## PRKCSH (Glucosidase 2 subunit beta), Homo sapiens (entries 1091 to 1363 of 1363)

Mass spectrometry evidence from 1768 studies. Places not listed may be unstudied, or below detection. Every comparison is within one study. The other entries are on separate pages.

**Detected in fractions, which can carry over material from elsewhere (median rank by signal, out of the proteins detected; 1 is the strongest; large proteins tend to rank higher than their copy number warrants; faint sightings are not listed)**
- COLO 205 cells, culture medium | #370 of 2200 (1 study)
- THP-1 macrophages, culture medium | #270 of 1200 (2 studies, 220 to 320)
- adipose-derived mesenchymal stromal cells, culture medium | #230 of 880 (3 studies, 230 to 250)
- PANC-1 cells, culture medium | #320 of 1600 (3 studies, 150 to 370)
- JEG-3 cells, extracellular vesicles (Homo sapiens with Zika virus) | #320 of 1600 (1 study)
- Ewing sarcoma xenograft tumors, plasma membrane (Homo sapiens with Mus musculus) | #340 of 1800 (1 study)
- Caco-2 cells, membranes | #410 of 2600 (1 study)
- U937 cells, culture medium | #370 of 2100 (1 study)
- BxPC-3 cells, extracellular vesicles | #490 of 3600 (2 studies, 8 to 960)
- THP-1 cells, culture medium | #360 of 2000 (1 study)
- HCT116 cells, nucleus | #520 of 4100 (2 studies, 370 to 670)
- amniotic fluid, depleted of abundant proteins (Homo sapiens with Human cytomegalovirus) | #250 of 960 (1 study)
- HEK293F cells, cytosol | #440 of 2900 (1 study)
- HEK293 cells, nucleoplasm | #510 of 3700 (2 studies, 180 to 830)
- SHEP21N cells, membranes | #470 of 3200 (1 study)
- MCF7 cells, cytosol | #240 of 810 (1 study)
- fibroblasts, culture medium | #310 of 1300 (1 study)
- LS1034 cells, culture medium | #640 of 5700 (1 study)
- iPSC-derived motor neurons, synaptosomes | #500 of 3300 (1 study)
- vascular smooth muscle cells, extracellular vesicles | #540 of 3900 (1 study)
- skin, cellular extract | #340 of 1500 (1 study)
- aorta, anion exchange late peak | #300 of 1200 (1 study)
- bronchoalveolar lavage fluid, depleted of abundant proteins | #360 of 1700 (1 study)
- BV-173 cells, cell surface | #440 of 2500 (1 study)
- lung adenocarcinoma cell lines, membranes | #420 of 2200 (1 study)
- bone marrow, extracellular vesicles | #280 of 950 (1 study)
- IMR-90 cells, lysosomes | #330 of 1300 (1 study)
- pancreatic cancer cell lines, culture medium | #380 of 1800 (1 study)
- fibroblasts, cytosol (Homo sapiens with Murine respirovirus) | #710 of 5900 (1 study)
- iPSC-derived astrocytes, culture medium | #520 of 3100 (1 study)
- PLB-985 cells, extracellular vesicles | #360 of 1500 (1 study)
- blood plasma, extracellular vesicles | #470 of 2500 (3 studies, 210 to 610)
- 16HBE14o- cells, microvesicles (Homo sapiens with Mycobacteroides abscessus) | #630 of 4500 (1 study)
- blood plasma, depleted of abundant proteins | #440 of 2200 (5 studies, 200 to 530)
- blood serum, depleted of abundant proteins | #320 of 1100 (1 study)
- NCI-H2081 cells, culture medium | #370 of 1400 (1 study)
- fibroblasts, cytosol | #760 of 6100 (1 study)
- Jurkat cells, extracellular vesicles | #680 of 4600 (1 study)
- HEK293 cells, nucleus | #350 of 1200 (1 study)
- iPSC-derived astrocytes, extracellular vesicles | #620 of 3600 (1 study)
- H1299 cells, nuclear inclusions | #600 of 3300 (1 study)
- NCI-H358 cells in decellularized lung scaffold, extracellular matrix extract (Homo sapiens with Rattus norvegicus) | #580 of 3000 (1 study)
- TOM-1 cells, cell surface | #510 of 2300 (1 study)
- cerebrospinal fluid, bead-enriched fraction | #410 of 1500 (1 study)
- MOLM-13 cells, mitochondria | #490 of 2100 (1 study)
- HL-60 cells, nucleus | #470 of 1900 (1 study)
- AsPC-1 cells, culture medium | #400 of 1300 (1 study)
- RPE1 cells, DNA-protein cross-links | #520 of 2200 (1 study)
- neutrophils, cytosol | #430 of 1500 (1 study)
- trophectoderm stem cells, extracellular vesicles | #540 of 2300 (1 study)
- Man-13 embryonic stem cells, culture medium | #550 of 2300 (1 study)
- AMO-1 cells, cell surface | #680 of 3400 (1 study)
- brain microvessels, microvessels | #470 of 1600 (1 study)
- LoVo cells, extracellular vesicles | #520 of 2000 (1 study)
- HT-29 cells, culture medium | #550 of 2200 (1 study)
- SH-SY5Y cells, mitochondria | #660 of 3000 (1 study)
- fetal cortex cerebroids, soluble ECM fraction | #660 of 2800 (1 study)
- iPSC-derived cardiac fibroblast matrix, decellularized extracellular matrix | #950 of 5700 (1 study)
- SEM cells, cell surface | #640 of 2400 (1 study)
- P493-6 cells, membranes | #710 of 2700 (1 study)
- PC-3 cells, extracellular vesicles | #840 of 3600 (1 study)
- cerebral cortex, synaptoneurosomes | #1000 of 5400 (1 study)
- RS4;11 cells, cell surface | #750 of 2600 (1 study)
- EBV B lymphoblastoid cells, cell surface | #760 of 2700 (1 study)
- white matter, extracellular vesicles | #870 of 3500 (1 study)
- ARH-77 cells, cell surface | #740 of 2500 (1 study)
- spinal cord, synaptoneurosomes | #1200 of 5500 (1 study)
- SU-DHL-5 cells, chromatin | #980 of 3400 (1 study)
- angular gyrus, sarkosyl-insoluble fraction | #1500 of 7500 (1 study)
- rhabdomyosarcoma cells, membranes | #1200 of 4500 (1 study)
- naive pluripotent stem cells, chromatin | #1300 of 5600 (1 study)
- engineered vascular tissue, ECM-enriched extract (guanidine) | #1600 of 7800 (1 study)
- brain white matter, myelin | #1400 of 4600 (1 study)
- BLaER1 cells, chromatin | #1400 of 4800 (1 study)

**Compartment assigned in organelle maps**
- endoplasmic reticulum | U2OS cells, MRC-5 cells, fibroblasts, HFFF2 cells, liver, HEK293 cells, SGBS adipocytes, THP-1 cells, A549 cells

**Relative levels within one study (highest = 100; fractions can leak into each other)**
- hepatocytes 100, hepatic stellate cells 48, Kupffer cells 44, liver sinusoidal endothelial cells 25
- UT-7 cells 100, HL-60 cells 34, Mono-Mac-6 cells 26, THP-1 cells 25, down to HEL92.1.7 cells 8
- A375 cells 100, RPMI-7951 cells 80, SK-MEL-3 cells 72, SH-4 cells 45, down to G-361 cells 30
- KYSE-270 cells 100, TT cells 66, SU.86.86 cells 42, COR-L24 cells 22
- Caco-2 cells membranes 100, SK-BR-3 cells membranes 37, PNT2 cells membranes 32
- fractions of trophectoderm stem cells: whole 100, nanovesicles 84, extracellular vesicles 34
- SNU-387 cells 100, Huh7 cells 86, Hep3B cells 82, PH5CH hepatocytes 58, down to HuH-1 cells 25
- SK-MEL-2 cells 100, NCI-H1975 cells 77, NCI-H2030 cells 72, MCF7 cells 54, down to K562 cells 38
- SW1990 cells 100, AsPC-1 cells 38, HPAC cells 27, MIA PaCa-2 cells 25, down to Panc 10.05 cells 19
- SNU-387 cells 100, Huh7 cells 87, Hep3B cells 82, PH5CM-LTb1 cells 75, down to HuH-1 cells 25
- GIN8 cells 100, GIN31 cells 91, astrocytes 53, GIN28 cells 39
- GIN31 cells membranes 100, GIN8 cells membranes 69, GIN28 cells membranes 45, astrocytes membranes 30
- pancreatic stellate cells 100, PANC-1 and stellate cell co-culture 43, PANC-1 cells 42
- OVSAHO cells 100, CaOV3 cells 26, KURAMOCHI cells 21, IGROV1 cells 17, down to JHOC-5 cells 10
- fractions of neural stem cells: cytosol 100, whole 99, nucleus 33
- MOLM-16 cells 100, NOMO-1 cells 64, K562 cells 44
- BT-549 cells 100, MCF10A cells 54, MDA-MB-231 cells 49
- fractions of HEK293T cells: REEP5-positive ER membrane vesicles 100, microsomes 11, whole 5
- fractions of HEK293T cells: SEC61b-positive ER membrane vesicles 100, microsomes 17, whole 6
- fractions of aorta: anion exchange early peak 100, anion exchange late peak 15, whole extract 9
- fractions of MDA-MB-231 cells: motile vesicles 100, large extracellular vesicles 79, blebbisomes 39, small extracellular vesicles 2

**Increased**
- human A375 melanoma cells; gemcitabine (20 nM, 24 h) vs untreated: 1.6-fold (n=3)
- primary human brain astrocytes cultured from healthy cortical tissue; SARS-CoV-2 infection vs mock: 1.3-fold (n=3)
- primary human brain astrocytes cultured from healthy cortical tissue; HIV-1 and SARS-CoV-2 co-infection vs mock: 1.5-fold (n=3)
- chromatin fraction of human BLaER1 cells; 24 h after induction vs uninduced, both DMSO vehicle: 2.2-fold (n=3)
- sorted CD14++CD16- classical blood monocytes of adults; ARDS vs healthy control: 1.8-fold (n=4)
- blood plasma fractions of elderly patients after depletion of abundant proteins; activated platelet-rich plasma vs platelet-poor plasma: 2.6-fold (n=32)
- human BT-549 breast cancer cells vs human MCF-10A breast epithelial cells; BT-549 triple-negative breast cancer cells vs non-tumorigenic MCF-10A cells: 1.9-fold (n=9)
- cultured human cells (FamC set); Torin plus ATR inhibitor vs Torin alone: 1.4-fold (n=4)
- cultured human cells; STM METTL3 inhibitor vs DMSO: 1.7-fold (n=4)
- conditioned medium of human DiFi colorectal cancer cells; 3D bioreactor vs 2D plate culture, supermeres: 2.9-fold (n=3)
- human GSC456 glioblastoma stem cells; YRDC knockdown vs control knockdown, both in high threonine medium: 1.4-fold (n=4)
- human HEK293 cells; ATP5F1B knockout vs wild type: 1.6-fold (n=3)
- human induced pluripotent stem cells undergoing hepatogenic differentiation; day 12 of HC3X differentiation vs day 0 undifferentiated: 1.8-fold (n=4)
- human induced pluripotent stem cells undergoing hepatogenic differentiation; day 20 of HC3X differentiation vs day 0 undifferentiated: 1.7-fold (n=4)
- human HFFF-TERT fibroblasts, cell-surface glycoprotein enrichment; vaccinia virus infection (18 h) vs mock: 2.9-fold (n=2)
- cell surface of human HF-TERT fibroblasts infected with HCMV for 72 h; HCMV lacking UL148 and UL148D vs wild-type HCMV: 1.7-fold (n=2)
- human HL-60 acute myeloid leukemia cells; venetoclax-azacitidine resistant subline vs parental: 1.6-fold (n=4)
- human HMC3 microglial cells; narciclasine (24 h) vs DMSO: 1.5-fold (n=3)
- human HMC3 microglial cells; Torin2 (24 h) vs DMSO: 1.8-fold (n=3)
- human Huh7 hepatoma cells; MERS-CoV infection (24 h) vs mock: 1.4-fold (n=3)
- human imBMEP-A immortalized bone marrow erythroid progenitor cells; day 7 vs day 0 of differentiation: 1.6-fold (n=8)
- NP-40-insoluble fraction of human IMR90 lung fibroblasts; replicative senescent vs proliferative: 1.6-fold (n=4)
- NP-40-insoluble fraction of human IMR90 lung fibroblasts; replicative senescent vs proliferative, both ATP-supplemented: 1.6-fold (n=4)
- human H9 embryonic stem cell-derived induced neurons at day 20 of differentiation; ATG12 knockout vs wild type: 1.5-fold (n=4)
- human H9 embryonic stem cell-derived induced neurons at day 20 of differentiation; penta ER-phagy receptor knockout vs wild type: 1.3-fold (n=4)
- small extracellular vesicles from the supernatant of human iPSC-derived astrocytes; JC polyomavirus infection (day 21) vs mock infection: 1.8-fold (n=4)
- small extracellular vesicles from the supernatant of human iPSC-derived astrocytes; JC polyomavirus infection (day 28) vs mock infection: 1.7-fold (n=4)
- human Ff-I01 iPSCs differentiated into hepatocyte-like cells in 2D culture; day 7 of differentiation vs day 0 iPSCs: 1.5-fold (n=3)
- human Ff-I01 iPSCs differentiated into hepatocyte-like cells in 2D culture; day 9 of differentiation vs day 0 iPSCs: 1.5-fold (n=3)
- human Ff-I01 iPSCs differentiated into hepatocyte-like cells in 2D culture; day 11 of differentiation vs day 0 iPSCs: 2.4-fold (n=3)
- human Ff-I01 iPSCs differentiated into hepatocyte-like cells in 2D culture; day 13 of differentiation vs day 0 iPSCs: 3.3-fold (n=3); this study has 2 more such comparisons
- human jejunal enteroids derived from adult stem cells; apical-out suspension culture vs Matrigel culture, both in differentiation medium for 6 days: 1.6-fold (n=4)
- human K029A melanoma cells; pitavastatin (24 h) vs DMSO, in BRAF-inhibitor resistant cells: 1.5-fold (n=3)
- human K029A melanoma cells; chronic BRAF-inhibitor resistant vs parental, both DMSO-treated: 2.3-fold (n=3)
- fresh-frozen tumour tissue from patients with liver or bile duct cancers; hepatocellular carcinoma vs intrahepatic cholangiocarcinoma on normal liver: 2-fold (n=6)
- human LNCaP cells; compound T (48 h) vs DMSO: 1.6-fold (n=3)
- surgically resected lung tissue from lung adenocarcinoma patients; lung adenocarcinoma vs matched adjacent normal lung: 1.6-fold (n=22)
- human MCF-7 breast cancer cells FACS-sorted from 3D spheroids; co-culture with neural progenitor cells vs spheroids alone: 1.4-fold (n=4)
- human MDA-MB-231 breast cancer cells; palbociclib (7 days) vs DMSO, serum-free medium for the last 24 h: 1.3-fold (n=3)
- serum-free culture medium of human MDA-MB-231 breast cancer cells; palbociclib (7 days) vs DMSO: 1.4-fold (n=3)
- human MM.1S multiple myeloma cells; E14 (1 µM, 18 h) vs DMSO: 1.8-fold (n=4)
- human PaTu-8902 pancreatic cancer cells; 500 nM brequinar (7 days) vs DMSO: 1.6-fold (n=3)
- human PaTu-8902 pancreatic cancer cells; 5 uM brequinar (7 days) vs DMSO: 1.8-fold (n=3)
- human PaTu-8988T pancreatic cancer cells; 5 uM brequinar (24 h) vs DMSO: 1.4-fold (n=3)
- human PC3 prostate cancer cells vs human RWPE-1 benign prostate epithelial cells; PC3 prostate cancer cells vs benign RWPE-1 cells, both in MEM: 1.8-fold (n=3)
- erythrocyte membrane vesicles extruded from ghosts of human donor erythrocytes; blood frozen at -80 °C for 21 days vs fresh, extruded vesicles: 4.8-fold (n=3)
- erythrocyte membrane vesicles from human donor erythrocytes, purified by ultracentrifugation on a citrate cushion; blood frozen at -80 °C for 21 days vs fresh, ultracentrifuged vesicles: quantified only in purified EMVs, frozen (n=3)
- human RPTEC/TERT1 renal proximal tubular epithelial cells; FLCN knockout vs FLCN wild-type: 1.5-fold (n=3)
- human SH-SY5Y neuroblastoma cells; retinoic acid then retinoic acid plus TPA in 10% FBS for 6 days vs undifferentiated: 1.7-fold (n=3)
- human SH-SY5Y neuroblastoma cells; retinoic acid then retinoic acid plus TPA in 3% FBS for 6 days vs undifferentiated: 1.6-fold (n=3)
- patient-derived SU-DIPGXIII diffuse midline glioma cells; FB23-2 (8 µM, 24 h) vs DMSO: 2.6-fold (n=3)
- human SW620 colorectal cancer cells; oxaliplatin vs untreated, both with OGT knockdown: 2.2-fold (n=3)
- PMA-differentiated human THP-1 macrophages; MVA infection (12 h) vs mock-infected (12 h): 1.5-fold (n=2)
- PMA-differentiated human THP-1 macrophages; MVA infection with cytosine arabinoside (12 h) vs mock-infected (12 h): 1.4-fold (n=2)
- human U1 promonocytic cells latently infected with HIV-1; DON vs untreated: 1.4-fold (n=3)
- human U1 promonocytic cells latently infected with HIV-1; DON plus prostratin vs untreated: 1.4-fold (n=3)
- extracellular vesicles from human U266 multiple myeloma cells vs extracellular vesicles from human MM.1s multiple myeloma cells; U266 EVs vs MM.1s EVs: 2.3-fold (n=3)
- culture supernatant of human U937 cells; IDN-6556 added to TNF plus Smac mimetic (7 h): 1.7-fold (n=4)
- human U937 promonocytic cells; DON vs untreated: 1.6-fold (n=3)
- human U937 promonocytic cells; DON plus prostratin vs untreated: 1.6-fold (n=3)
- tissue-engineered human veins; reconditioning with whole blood vs decellularized: 2.9-fold (n=15)

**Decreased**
- human A549 lung carcinoma cells (lysate); actinomycin D + nutlin-3a vs untreated: 1.6-fold (n=3)
- albumin-depleted amniotic fluid from pregnant women; about 31-33 weeks vs about 20 weeks of gestation: 1.3-fold (n=7)
- primary B cells isolated from human peripheral blood and cultured; EBV infection (2 days) vs uninfected: 1.4-fold (n=3)
- primary B cells isolated from human peripheral blood and cultured; EBV infection (4 days) vs uninfected: 1.9-fold (n=3)
- primary B cells isolated from human peripheral blood and cultured; EBV infection (7 days) vs uninfected: 2-fold (n=3)
- primary B cells isolated from human peripheral blood and cultured; EBV infection (14 days) vs uninfected: 1.8-fold (n=3)
- primary B cells isolated from human peripheral blood and cultured; EBV infection (28 days) vs uninfected: 1.6-fold (n=3)
- large extracellular vesicles isolated from blood plasma of healthy adults; 7 days storage vs immediate processing, citrate tube: 11-fold (n=3)
- cerebrospinal fluid from human donors; 0.1% blood spike-in vs no blood: 47-fold (n=4)
- cerebrospinal fluid from human patients; subarachnoid hemorrhage vs control: 1.6-fold (n=4)
- conditioned basal media from primary human coronary artery smooth muscle cells; wild-type anastellin (30 µM, 24 h) vs untreated: 2.7-fold (n=3)
- 10-week cortical organoids differentiated from human induced pluripotent stem cells vs human induced pluripotent stem cells (UCLiOO017-A-1 line); cortical organoids (IDMA medium) vs undifferentiated iPSCs: 1.6-fold (n=3)
- 10-week cortical organoids differentiated from human induced pluripotent stem cells vs human induced pluripotent stem cells (UCLiOO017-A-1 line); cortical organoids (BrainPhys medium) vs undifferentiated iPSCs: 1.5-fold (n=3)
- secreted proteins in conditioned medium of cultured human cells; STM METTL3 inhibitor vs DMSO: 1.5-fold (n=4)
- human HaCaT keratinocyte cell line; UVA irradiation (24 h) vs unirradiated: 1.7-fold (n=5)
- culture medium of human HaCaT keratinocytes; V8 protease (24 h) vs vehicle control: 1.7-fold (n=5)
- human HCT116 colorectal cancer cells; CSC-enriched spheroids in serum-free 3D culture vs adherent parental cells in serum-containing medium: 1.7-fold (n=3)
- human HEK293T cells; MG132 vs DMSO in cysteine-free medium: 1.7-fold (n=4)
- human hematopoietic stem cells cultured ex vivo; day 11 vs day 7 of culture: 4-fold (n=4)
- hepatic progenitor cells (day 9 of differentiation) derived from human embryonic stem cells; HNF4A DNA-binding domain deletion vs wild type, at day 9: 2.1-fold (n=4)
- immature hepatocytes (day 16 of differentiation) derived from human embryonic stem cells; HNF4A DNA-binding domain deletion vs wild type, at day 16: 2.1-fold (n=4)
- secretome (conditioned medium) of human Huh-7 cells; 5 uM alpha-amanitin (24 h) vs DMSO control: 1.6-fold (n=2)
- human hiPSC-derived Ngn2-induced neurons vs human hiPSCs; Ngn2-induced neurons (18 days) vs hiPSCs: 1.9-fold (n=2)
- human iPSC-derived cells carrying doxycycline-inducible NGN2, cultured feeder-free; day 14 of neuronal induction vs undifferentiated iPSCs: 1.6-fold (n=3)
- human induced pluripotent stem cells 201B7 vs human dermal fibroblasts HDF1388 in culture; iPSC 201B7 vs parental dermal fibroblasts: 5-fold (n=3)
- human iPSC-derived cardiomyocytes; day 60 vs day 5 of maturation, cTnC D65A mutant: 5.4-fold (n=3)
- human induced pluripotent stem cells differentiated into keratinocytes in culture; passage 0 vs day 17 of differentiation: 1.5-fold (n=5)
- immortalized human KM155C25 skeletal muscle satellite cells; differentiation day 3 (72 h) vs proliferating myoblasts (day -1): 1.7-fold (n=3)
- immortalized human KM155C25 skeletal muscle satellite cells; differentiation day 4 (96 h) vs proliferating myoblasts (day -1): 1.8-fold (n=3)
- membrane proteins from human lung adenocarcinoma cell lines; CL1-5 cell line vs CL1-0 cell line: 3.4-fold (n=3)
- airway cells laser-microdissected from human lung tissue sections; fibrotic uninvolved airways vs non-fibrotic control airways: 2.1-fold (n=6)
- airway cells laser-microdissected from human lung tissue sections; fibrotic honeycomb airways vs non-fibrotic control airways: 1.9-fold (n=6)
- human MDA-MB-435 cells; CPYPP (10 µM, 24 h) vs untreated: 2.5-fold (n=2)
- human RPE1 cells arrested in G1 with palbociclib; enlarged cells vs contact-inhibited cells, both in palbociclib for 6 days: 1.4-fold (n=3)
- skin biopsies of human volunteers and psoriasis patients; psoriatic lesional skin vs healthy skin: 2.9-fold (n=5)
- full-thickness skin biopsies from leg wounds of healthy older adults; 2 days after wounding vs 1 day after wounding: 1.5-fold (n=14)
- full-thickness skin biopsies from leg wounds of healthy older adults; 7 days after wounding vs 1 day after wounding: 1.5-fold (n=14)
- culture supernatant of human THP-1 cells; TNF plus cycloheximide (4 h) vs before treatment: 2.1-fold (n=4)
- culture supernatant of human THP-1 cells; TNF plus cycloheximide (24 h) vs before treatment: 2.9-fold (n=4)
- human thymus tissue; type B3 thymoma vs type A thymoma: 1.8-fold (n=5)
- human WaGa Merkel cell carcinoma cells; TA shRNA knockdown vs no knockdown, both with doxycycline for 9 days: 1.6-fold (n=3)
- human WaGa Merkel cell carcinoma cells; TA shRNA knockdown vs wild type (10 days): 1.7-fold (n=3)

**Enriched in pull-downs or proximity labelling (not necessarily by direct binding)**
- avidin pull-downs of the soluble fraction from human A549 cells; ILS-1 probe with UV crosslinking vs DMSO: 2.2-fold (n=6)
- anti-HA pull-downs of ER-enriched post-mitochondrial fractions from human A549 cells; calnexin-HA pull-down vs untagged-cell pull-down, mock-infected: 38-fold (n=6)
- anti-HA immunoprecipitates from human ARPE19 cells with doxycycline-inducible CLN3-HA; CLN3-HA pull-down under starvation vs control pull-down: quantified only in CLN3 starved (n=3)
- co-immunoprecipitates from transfected human cells; IL-12alpha co-IP vs empty vector, both UV-irradiated: 180-fold (n=3)
- co-immunoprecipitates from transfected human cells; IL-23alpha co-IP vs empty vector, both UV-irradiated: 41-fold (n=3)
- streptavidin pull-downs of biotinylated proteins from human cells expressing TurboID constructs; TurboID-KCNK3 pull-down vs YFP or empty-vector control: quantified only in TurboID-KCNK3 (n=4)
- GFP pull-downs from human cultured epithelial cells; TXNDC15-GFP pull-down vs control IP: 6.6-fold (n=2)
- immunoprecipitates from DSP-crosslinked human HCT116 cells; anti-Protrudin immunoprecipitation vs no-antibody control: 3-fold (n=3)
- immunoprecipitates from parental human HCT116 cells; HUWE1 pull-down vs IgG control, parental cells: quantified only in Parental HUWE1 IP (n=3)
- Strep-Tactin pull-downs from human HEK293 Flp-In T-REx cells stably expressing Strep-HA tagged bait proteins; PP1alpha pull-down vs GFP alone: 9.5-fold (n=3)
- streptavidin pull-downs of probe-labelled HEK293 cell lysate; alkyne probe ABP816 pull-down vs DMSO: quantified only in Probe ABP816 (n=3)
- acyl-biotin exchange streptavidin pull-downs from human HEK293 cells; hydroxylamine-treated (S-palmitoylated protein enrichment) vs no hydroxylamine control: 5.1-fold (n=4)
- anti-GFP pull-downs from human HEK293T cells transiently expressing GFP-fusion proteins; GFP-TRIB2 pull-down vs GFP alone: 4.9-fold (n=3)
- anti-ALFA pull-downs from human HEK293T CNX knockout cells; ALFA-calnexin pull-down vs empty vector pull-down: quantified only in ALFA-CNX (n=3)
- streptavidin pull-downs from human HEK293T (Flp-In T-REx 293) cells with tetracycline-induced expression of the biotin ligase BirA*, grown with biotin; PSMA4-BirA* pull-down vs BirA* alone: 3.8-fold (n=4)
- BioID streptavidin pull-downs from human HEK293T cells; TRMT112-BirA* pull-down vs eGFP-BirA*: quantified only in TRMT112 WT (n=5)
- streptavidin pull-downs of biotinylated proteins from human HEK293T cells transiently expressing APEX2 fusion proteins; GPER1-APEX2 proximity labelling vs APEX2-NES control: 200-fold (n=3)
- streptavidin pull-downs of biotinylated proteins from human HEK293T cells transiently expressing APEX2 fusion proteins; GPER1-APEX2 with estradiol vs APEX2-NES control: 190-fold (n=3)
- anti-FLAG pull-downs from human HEK293T cells co-expressing PLD3 and FICD; PLD3-FLAG pull-down vs untagged PLD3 control: 25-fold (n=3)
- anti-myc pull-downs from human HEK293T cells; EMC1-myc (Bpa variants) pull-down vs empty vector control: 3.9-fold (n=4)
- anti-FLAG pull-downs from human HEK293T cells co-expressing the ISG15 conjugation enzymes E1, E2 and E3; FLAG-GAPDH pull-down vs FLAG-GFP alone, both with wild-type HA-ISG15: 3.2-fold (n=3)
- anti-FLAG pull-downs from human HEK293T cells co-expressing the ISG15 conjugation enzymes E1, E2 and E3; FLAG-GAPDH pull-down vs FLAG-GFP alone, both with conjugation-defective ISG15-AA: 3-fold (n=3)
- human HEK293T cells expressing EMC3-mScarlet epitope-tag constructs; ER-tag anti-HA IP vs control-tag IP: 29-fold (n=3)
- streptavidin pull-downs from human MDA-MB-468 cells; LOX-BioID pull-down vs control pull-down: 46-fold (n=3)
- KMT2A-rearranged B-cell precursor acute lymphoblastic leukemia patient-derived xenograft cells isolated from spleens of NSG mice; surface biotinylation pull-down vs non-biotinylated control: quantified only in Biotinylated (n=11)
- BioID proximity-labelled proteins from human T-REx HEK293 cells; NS2A BioID vs negative control: 12-fold (n=3)
- BioID proximity-labelled proteins from human T-REx HEK293 cells; NS2B BioID vs negative control: 12-fold (n=4)
- BioID proximity-labelled proteins from human T-REx HEK293 cells; NS4A BioID vs negative control: 7.9-fold (n=4)
- BioID proximity-labelled proteins from human T-REx HEK293 cells; NS4B BioID vs negative control: 9.5-fold (n=4)
- streptavidin pull-downs from human U87MG glioma cells; surface-biotinylated capture vs control capture, normoxia: 22-fold (n=3)
- streptavidin pull-downs from human U87MG glioma cells; endocytosed biotinylated capture vs control capture, normoxia: 29-fold (n=3)

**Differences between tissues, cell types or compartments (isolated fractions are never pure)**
- guanidine-HCl extracts of thoracic aortic aneurysm tissue from patients; anion exchange early peak vs protein extract: 12-fold higher (n=3)
- guanidine-HCl extracts of thoracic aortic aneurysm tissue from patients; anion exchange late peak vs early peak: 6-fold lower (n=3)
- guanidine-HCl extracts of thoracic aortic aneurysm tissue from patients; anion exchange late peak vs protein extract: 4-fold higher (n=4)
- guanidine-HCl extracts of thoracic aortic aneurysm tissue from patients; heparin cation exchange peak vs protein extract: quantified only in Protein extract (n=4)
- Homo sapiens ascites; EV-rich SEC fraction vs bulk protein SEC fraction: 44-fold higher (n=12)
- extracellular vesicles isolated by density gradient from postmortem brain tissue of individuals with Alzheimer's disease; density fraction 4 (endo-lysosomal-enriched EVs) vs fraction 1 (plasma membrane-enriched EVs): 1.6-fold higher (n=8)
- extracellular vesicles isolated by density gradient from postmortem brain tissue of individuals with Alzheimer's disease; density fraction 7 (mitochondria-enriched EVs) vs fraction 4 (endo-lysosomal-enriched EVs): 1.8-fold higher (n=8)
- Homo sapiens CD4+ T cells; membrane/organelle fraction vs cytosol, resting cells: 3.6-fold higher (n=3)
- Homo sapiens cerebrospinal fluid; extracellular vesicles vs input CSF: 3.9-fold lower (n=2, technical repeats)
- Homo sapiens cultured cells; nucleus vs cytoplasm in mock-infected cells: 9-fold lower (n=4)
- Homo sapiens; cultured fibroblasts vs cultured keratinocytes: 3.2-fold higher (n=5)
- conditioned medium of human DiFi colorectal cancer cells; supermeres vs extracellular vesicle pellet, 2D culture: quantified only in Supermere 2D (n=3)
- Homo sapiens; fibroblasts vs embryonic stem cells: 1.6-fold higher (n=3)
- Homo sapiens; fibroblasts vs iPSCs: 1.5-fold higher (n=3)
- Homo sapiens foreskin fibroblasts; nuclear vs cytoplasmic fraction, mock-infected: 7.6-fold lower (n=3)
- Homo sapiens HBMEC/ciB cells; plasma membrane vs crude membrane in HBMEC/ciB cells: 1.6-fold lower (n=3)
- Homo sapiens hCMEC/D3 cells; plasma membrane vs crude membrane in hCMEC/D3 cells: 1.8-fold lower (n=3)
- Homo sapiens HEK293F cells; nuclear fraction vs cytoplasmic fraction: 9.7-fold lower (n=4)
- human HEK293T cells expressing cleavable epitope-tagged REEP5; microsomes vs cell lysate: 2.3-fold higher (n=3)
- human HEK293T cells expressing cleavable epitope-tagged SEC61b; microsomes vs cell lysate: 2.5-fold higher (n=3)
- Homo sapiens; hepatic stellate cells vs hepatocytes: 1.9-fold lower (n=3)
- Homo sapiens; HepG2 cells vs PH5CH hepatocytes: 2.1-fold lower (n=3)
- Homo sapiens; Huh-7 Lunet hepatoma cells vs HEK293 cells: 2.6-fold higher (n=4)
- Homo sapiens iPSC-derived cortical neurons; neurites vs somata, wild-type ZNF804A: 1.6-fold lower (n=5)
- extracellular vesicles from conditioned medium of human Jurkat cells; 100,000 g pellet vs 10,000 g pellet: 1.8-fold lower (n=3)
- Homo sapiens; KURAMOCHI vs OVSAHO cells: 4.8-fold lower (n=6)
- Homo sapiens; liver sinusoidal endothelial cells vs hepatocytes: 3.8-fold lower (n=3)
- Homo sapiens; MCF-7 vs HEK293 cells: 1.6-fold higher (n=3)
- extracellular vesicles from human MDA-MB-231 breast cancer cells; MoVes vs small EVs: 69-fold higher (n=3)
- human neural stem cells; nucleus vs whole cell input: 3-fold lower (n=4)
- human neural stem cells; nucleus vs cytosol: 3-fold lower (n=4)
- Homo sapiens; SCC-25 cells vs HSC-6 cells: 1.7-fold higher (n=3)
- Homo sapiens skeletal muscle fibers; fast-twitch vs slow-twitch fibers, before training: 1.6-fold lower (n=5)
- Homo sapiens; skull vs pelvis: 1.8-fold higher (n=15)
- human SW480 colorectal cancer cells; small extracellular vesicles vs cell lysate: quantified only in SW480 lysate (n=3)
- human SW480 colorectal cancer cells; small membrane-bound remnants vs cell lysate: 2.8-fold lower (n=3)
- human SW620 colorectal cancer cells; large extracellular vesicles vs cell lysate: 4-fold lower (n=3)
- human SW620 colorectal cancer cells; small membrane-bound remnants vs cell lysate: 1.9-fold lower (n=3)
- Homo sapiens trophectoderm stem cells; extracellular vesicles vs whole cell lysate: 2.5-fold lower (n=6)

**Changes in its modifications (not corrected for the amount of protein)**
- S126 phosphorylation (P14314): human DLD-1 cells; 10% serum (10 min) vs untreated: 4.7-fold lower (n=4)
- S24 phosphorylation (P14314): human 5637 bladder cancer cells; hypoxia and glucose deprivation vs normoxia and glucose-replete: 2.1-fold higher (n=3)
- S24 phosphorylation (P14314): human HepG2 cells; 10% serum (10 min) vs untreated: 1.7-fold higher (n=4)
- S24 phosphorylation (P14314): human PANC-1 pancreatic carcinoma cells; vvDD-IL2 vaccinia virus infection vs mock: 1.6-fold higher (n=4)